## ARP2, Actin-related protein 2 in Candida albicans

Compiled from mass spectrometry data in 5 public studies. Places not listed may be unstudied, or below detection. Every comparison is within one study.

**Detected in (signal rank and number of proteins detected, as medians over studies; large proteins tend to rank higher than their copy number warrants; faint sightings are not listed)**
- cultured cells; #960 of 3600 (3 studies, 770 to 1100)
- bone marrow-derived macrophages (Mus musculus with Candida albicans); #2800 of 9300 (1 study)

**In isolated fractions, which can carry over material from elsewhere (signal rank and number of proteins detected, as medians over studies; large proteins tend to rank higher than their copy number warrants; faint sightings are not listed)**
- cultured cells, mitochondria; #550 of 2000 (1 study)